== Homo sapiens RIPOR2 – Rho family-interacting cell polarization regulator 2 ==

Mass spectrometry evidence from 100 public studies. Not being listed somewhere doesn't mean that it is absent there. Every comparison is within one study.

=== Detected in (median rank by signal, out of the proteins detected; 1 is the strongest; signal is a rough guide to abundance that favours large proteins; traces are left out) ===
naive T cells  rank 740 of 5400 (1 study)
gastric tumor stroma  rank 400 of 1500 (1 study)
B cells  rank 740 of 4400 (2 studies, 540 to 940)
memory T cells  rank 880 of 5500 (1 study)
conventional CD4+ T cells  rank 860 of 3000 (1 study)
CD3+ T cells  rank 910 of 3100 (1 study)
intermediate monocytes  rank 1100 of 4100 (1 study)
chronic lymphocytic leukemia cells  rank 1000 of 3800 (3 studies, 660 to 1200)
blood neutrophils  rank 1100 of 3800 (9 studies, middle half 950 to 1200)
regulatory T cells  rank 990 of 3100 (1 study)
peripheral blood mononuclear cells  rank 1400 of 5900 (5 studies, 1100 to 2500)
CD4+ T cells  rank 1700 of 7700 (3 studies, 1500 to 4100)
CD4+CCR6+ T cells  rank 1400 of 5000 (1 study)
umbilical cord blood  rank 990 of 2200 (1 study)
neutrophils  rank 1200 of 3100 (4 studies, 780 to 1900)
naive B cells  rank 950 of 1800 (1 study)
T cells  rank 1500 of 3700 (5 studies, 1100 to 2200)
OCI-Ly1 cells  rank 2300 of 7900 (1 study)
CD8+ T cells  rank 1400 of 2400 (2 studies, 1000 to 1800)
monocytes  rank 1400 of 2300 (1 study)
glioma stem cells  rank 2600 of 7000 (3 studies, 2500 to 3500)
low-density neutrophils  rank 1800 of 3200 (1 study)
CHLA-266 cells  rank 1700 of 2700 (1 study)
CD4+ CAR-T cells  rank 2400 of 5100 (1 study)
T-ALL cells  rank 3000 of 7500 (1 study)
tonsil  rank 2600 of 5000 (1 study)
LNCaP cells  rank 3000 of 6100 (2 studies, 2500 to 3500)
lymphoma cell lines  rank 3800 of 9100 (1 study)
CD8+ CAR-T cells  rank 3200 of 6400 (1 study)
mesangial cells  rank 3500 of 6800 (1 study)
WaGa cells (Homo sapiens with Merkel cell polyomavirus)  rank 2700 of 4000 (1 study)
CD34+ hematopoietic stem/progenitor cells  rank 3600 of 7000 (1 study)
Burkitt lymphoma tumor  rank 3100 of 4900 (1 study)
melanoma  rank 3900 of 7300 (1 study)
Ramos cells  rank 3700 of 6700 (2 studies, 3600 to 3900)
induced pluripotent stem cells  rank 4100 of 7600 (4 studies, 2500 to 4600)
Jurkat cells  rank 3900 of 7000 (2 studies, 3500 to 4400)
AML blasts  rank 3600 of 5800 (2 studies, 3200 to 4000)
cultured cancer cells  rank 4400 of 8300 (1 study)
JeKo-1 cells  rank 3700 of 5500 (1 study)
vertebra bone marrow  rank 3700 of 5400 (1 study)
trophectoderm-like cells  rank 4700 of 8600 (1 study)
SEM cells  rank 4600 of 8100 (1 study)
RC-K8 cells  rank 4800 of 7800 (1 study)
NCI-H660 cells  rank 5500 of 9500 (1 study)
embryoid bodies  rank 5400 of 8900 (1 study)
COR-L24 cells  rank 5300 of 8500 (1 study)
mobilized peripheral blood CD34+ cells  rank 5300 of 8300 (1 study)
prefrontal cortex  rank 5400 of 8500 (1 study)
embryonic stem cells  rank 5900 of 9300 (2 studies, 5700 to 6000)
NALM-6 cells  rank 5700 of 8100 (1 study)
foreskin fibroblasts  rank 6100 of 8800 (1 study)
Merkel cell carcinoma xenograft tumor (Homo sapiens with Mus musculus)  rank 6900 of 11000 (1 study)

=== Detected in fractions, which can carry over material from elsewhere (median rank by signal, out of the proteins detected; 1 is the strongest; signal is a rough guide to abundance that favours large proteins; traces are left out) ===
regulatory T cells, extracellular vesicles  rank 150 of 840 (1 study)
CD4+ T cells, extracellular vesicles  rank 250 of 1000 (1 study)

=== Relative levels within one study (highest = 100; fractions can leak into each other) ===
CAL-51 cells 100, HCC1419 cells 45, HCC1143 cells 37, MDA-MB-157 cells 32, down to SUM149PT cells 24
MDA-MB-468 cells 100, HCC2157 cells 39, HCC1937 cells 38, MDA-MB-231 cells 31, down to MDA-MB-453 cells 26
RPMI-8402 cells 100, COG-LL-394h cells 94, 380 cells 92, MOLT-13 cells 84, down to CCRF-HSB-2 cells 22

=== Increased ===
large extracellular vesicles isolated from blood plasma of healthy adults | 7 days storage vs immediate processing, citrate tube | quantified only in Citrate 7 d (n=3)
human neural stem cells differentiated in culture for 14 days vs human neural stem cells in culture | 14 days of differentiation (PBS) vs undifferentiated | 1.6-fold (n=3)
embryoid bodies differentiated from human HS980 embryonic stem cells vs human HS980 embryonic stem cells | embryoid body differentiation vs undifferentiated stem cells | 1.5-fold (n=3)
induced hepatocytes differentiated from human iPSCs in culture vs human induced pluripotent stem cells | induced hepatocytes vs iPSCs, both control | 2-fold (n=5)
human NGN3-inducible iPSC-derived neurons (NGN3m line) differentiated in culture | day 5 vs day 3 of doxycycline-induced NGN3 differentiation | quantified only in Day 5 (n=3)
primary human myotubes differentiated in culture from skeletal muscle myoblasts in serum-free medium | IGF1 supplementation vs none, day 3 of differentiation | 2.5-fold (n=4)
human RC-K8 lymphoma cell clones | ZNF217 knockout vs wild type | 1.6-fold (n=4)
human SH-SY5Y neuroblastoma cells | differentiation for 10 days vs undifferentiated, wild type | quantified only in WT differentiated 10 (n=3)
human U251 glioblastoma cells carrying doxycycline-inducible shRNA | DYRK1A knockdown (doxycycline 72 h) vs same cells without doxycycline | 2.2-fold (n=3)
human U251 glioblastoma cells under continuous temozolomide treatment | temozolomide for 21 days vs untreated | 1.6-fold (n=5)

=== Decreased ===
primary B cells isolated from human peripheral blood and cultured | EBV infection (2 days) vs uninfected | 4-fold (n=3)
primary B cells isolated from human peripheral blood and cultured | EBV infection (4 days) vs uninfected | 3.3-fold (n=3)
primary B cells isolated from human peripheral blood and cultured | EBV infection (7 days) vs uninfected | 3.5-fold (n=3)
primary B cells isolated from human peripheral blood and cultured | EBV infection (14 days) vs uninfected | 4-fold (n=3)
primary B cells isolated from human peripheral blood and cultured | EBV infection (28 days) vs uninfected | 4.1-fold (n=3)
human CD4+ T cells isolated from peripheral blood | anti-CD3/CD28 activation (12 h) vs unstimulated | 2.7-fold (n=3)
primary chronic lymphocytic leukemia B cells from peripheral blood of patients, cultured ex vivo | 7 h after BCR stimulation vs before stimulation | 1.8-fold (n=6)
primary chronic lymphocytic leukemia B cells from peripheral blood of patients, cultured ex vivo | 12 h after BCR stimulation vs before stimulation | 2.3-fold (n=6)
primary chronic lymphocytic leukemia B cells from peripheral blood of patients, cultured ex vivo | 24 h after BCR stimulation vs before stimulation | 4-fold (n=6)
primary chronic lymphocytic leukemia B cells from peripheral blood of patients, cultured ex vivo | 48 h after BCR stimulation vs before stimulation | 6.7-fold (n=6)
primary chronic lymphocytic leukemia B cells from peripheral blood of patients, cultured ex vivo | 96 h after BCR stimulation vs before stimulation | 8.2-fold (n=6)
10-week cortical organoids differentiated from human induced pluripotent stem cells vs human induced pluripotent stem cells (UCLiOO017-A-1 line) | cortical organoids (IDMA medium) vs undifferentiated iPSCs | quantified only in iPSC (n=3)
embryoid bodies differentiated from human H9 embryonic stem cells vs human H9 embryonic stem cells | embryoid body differentiation vs undifferentiated stem cells | 1.8-fold (n=3)
patient-derived GNS166 glioma stem cells cultured as adherent neural stem cell cultures | 5 µM FRB44 vs untreated | 1.7-fold (n=4)
patient-derived GNS166 glioma stem cells cultured as adherent neural stem cell cultures | 5 µM FRB56 vs untreated | 2-fold (n=4)
human hiPSC-derived Ngn2-induced neurons vs human hiPSCs | Ngn2-induced neurons (18 days) vs hiPSCs | 41-fold (n=2)
H9 human embryonic stem cells differentiating into induced neurons by NGN2 induction | day 1 vs day 0 of neuronal differentiation | 3.9-fold (n=2)
H9 human embryonic stem cells differentiating into induced neurons by NGN2 induction | day 2 vs day 0 of neuronal differentiation | 12-fold (n=2)
H9 human embryonic stem cells differentiating into induced neurons by NGN2 induction | day 4 vs day 0 of neuronal differentiation | 21-fold (n=2)
H9 human embryonic stem cells differentiating into induced neurons by NGN2 induction | day 6 vs day 0 of neuronal differentiation | 26-fold (n=2); this study has 3 more such comparisons
human induced pluripotent stem cells 201B7 vs human dermal fibroblasts HDF1388 in culture | iPSC 201B7 vs parental dermal fibroblasts | 6.4-fold (n=3)
human induced pluripotent stem cells differentiated into keratinocytes in culture | day 17 of differentiation vs day 0 | quantified only in Day 0 (n=5)
human KOLF2.1J iPSCs differentiated into neurons in culture | day 3 of neuronal differentiation vs undifferentiated iPSCs | 1.8-fold (n=5)
human KOLF2.1J iPSCs differentiated into neurons in culture | day 21 of neuronal differentiation vs undifferentiated iPSCs | 1.7-fold (n=5)
human JeKo-1 mantle cell lymphoma cells with CRISPR activation | CTL019 CAR-T cells (3 days) vs no CAR-T cells, non-targeting control | 2-fold (n=3)
IL-2 expanded human MAIT cells isolated from blood and cultured | stimulation (anti-CD3/CD28, IL-12, IL-18, 18 h) vs IL-2 only | 2.2-fold (n=4)
primary human myotubes differentiated in culture from skeletal muscle myoblasts in serum-free medium | day 10 vs day 1 of differentiation, without IGF1 | quantified only in -IGF1 day 1 (n=4)
human OMM2.5 uveal melanoma cells expressing Cas9 with a doxycycline-inducible CDS2 sgRNA | doxycycline-induced CDS2 knockout vs DMSO vehicle | 2.5-fold (n=3)
in vitro stimulated primary human T cells | chronic vs acute stimulation at day 6 | 2.7-fold (n=3)
in vitro stimulated primary human T cells | chronic vs acute stimulation at day 8 | 7.9-fold (n=3)

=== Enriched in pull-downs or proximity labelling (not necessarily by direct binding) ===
ChIP pull-downs of crosslinked chromatin from human Jurkat cells | MYB ChIP vs IgG ChIP, both dTAG-treated | quantified only in dTAG MYB (n=4)
RIME pull-downs from human LNCaP prostate cancer cells | ARNTL pull-down vs IgG, cells in FBS | 12-fold (n=4)

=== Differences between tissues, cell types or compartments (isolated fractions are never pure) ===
Homo sapiens | low-density vs normal-density neutrophils, both from G-CSF-treated donors | 5.9-fold lower (n=6)

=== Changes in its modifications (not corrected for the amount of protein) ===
S175 phosphorylation (Q9Y4F9): human BL-2 Burkitt lymphoma cells | 30 min anti-IgM stimulation vs unstimulated, both with DMSO solvent | 6.4-fold higher (n=2)
S21 phosphorylation (Q9Y4F9): human foreskin fibroblast HFF-1 cells | monkeypox virus infection (24 h) vs mock | 2-fold lower (n=5)
S21 phosphorylation (Q9Y4F9): human Jurkat T cells | activation for 6 h vs unstimulated | 1.9-fold lower (n=3)
S341 phosphorylation (Q9Y4F9): human primary CD8+ T cells | prostaglandin E2 vs untreated | 4-fold higher (n=5)
S573 phosphorylation (Q9Y4F9): washed blood platelets from healthy adult volunteers | CRP-XL (10 µg/ml, 5 min) vs resting | 1.7-fold higher (n=5)
S573 phosphorylation (Q9Y4F9): human primary CD8+ T cells | prostaglandin E2 vs untreated | 7.7-fold higher (n=5)
S573 phosphorylation (Q9Y4F9): human ML-1 cells | 10% serum (10 min) vs untreated | 4.7-fold higher (n=4)
S585 phosphorylation (Q9Y4F9): human BL-2 Burkitt lymphoma cells | 30 min anti-IgM stimulation vs unstimulated, both with DMSO solvent | 2-fold higher (n=2)
S585 phosphorylation (Q9Y4F9): human ML-1 cells | 10% serum (10 min) vs untreated | 14-fold higher (n=4)
S588 phosphorylation (Q9Y4F9): human BL-2 Burkitt lymphoma cells | 30 min anti-IgM stimulation vs unstimulated, both with DMSO solvent | 1.6-fold higher (n=2)
T572 phosphorylation (Q9Y4F9): washed blood platelets from healthy adult volunteers | CRP-XL (10 µg/ml, 5 min) vs resting | 2.3-fold higher (n=5)
T572 phosphorylation (Q9Y4F9): human ML-1 cells | 10% serum (10 min) vs untreated | 7.9-fold higher (n=4)